Manea Glycoprotein endo-alpha-1,2-mannosidase, Mus musculus [Q6NXH2]

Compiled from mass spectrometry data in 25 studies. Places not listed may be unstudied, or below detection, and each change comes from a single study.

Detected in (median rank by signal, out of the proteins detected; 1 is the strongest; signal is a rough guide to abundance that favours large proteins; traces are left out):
* spinal cord stem cell cultures [no. 3900 of 7700 (1 study)]
* astrocytes [no. 3800 of 6200 (1 study)]
* embryonic fibroblasts [no. 4500 of 8300 (4 studies, 3700 to 5700)]
* liver [no. 5000 of 8300 (2 studies, 4000 to 6000)]
* forebrain [no. 4800 of 7600 (1 study)]
* dorsal root ganglion [no. 5300 of 8800 (2 studies, 5000 to 5600)]
* microglia [no. 4700 of 7000 (1 study)]
* testis [no. 5200 of 8400 (1 study)]
* CD8+ T cells [no. 5000 of 7700 (1 study)]
* jejunum [no. 5000 of 7600 (2 studies, 3300 to 6800)]
* primary neurons [no. 5600 of 9200 (1 study)]
* fibroblasts [no. 5300 of 7900 (1 study)]
* Hepa 1-6 cells [no. 5400 of 7800 (1 study)]

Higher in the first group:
* splenic follicular B cells from mice, sorted and activated in culture with anti-IgM and IL-4 for 24 h; Myc knockout vs control: 2.3x (n=3)
* FACS-sorted blood progenitor cells from mice; GATA-2 -77 enhancer mutant vs wild type: 2.3x (n=3)
* mouse embryonic fibroblasts and early iPSC colonies during reprogramming with Yamanaka factors; CYLD-deficient vs wild-type, day 3 of reprogramming: 2.3x (n=3)
* mouse EPP2 pancreatic cancer cells with doxycycline-induced Cas9; Elp3 knockout vs control, both with 50 nM rapamycin: quantified only in Elp3 KO rapamycin (n=5)
* livers of adult female mice after 24 h fasting; hepatocyte Tsc1 knockout with RagA GTP vs wild type: 1.4x (n=4)
* sorted male germ cells from mouse testis; early pachytene vs zygotene spermatocytes: 2.8x (n=3)

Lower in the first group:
* secreted proteins in concentrated culture supernatant of mouse 9091 pancreatic cancer cells; trametinib plus nintedanib (3 days) vs untreated: 3x (n=3)
* secreted proteins in concentrated culture supernatant of mouse 9091 pancreatic cancer cells; trametinib plus nintedanib (7 days) vs untreated: 2.2x (n=3)
* mouse embryonic fibroblasts and early iPSC colonies during reprogramming with Yamanaka factors; day 3 vs day 0 of reprogramming, CYLD-deficient: 2x (n=3)
* sorted male germ cells from mouse testis; zygotene vs leptotene spermatocytes: 2.6x (n=3)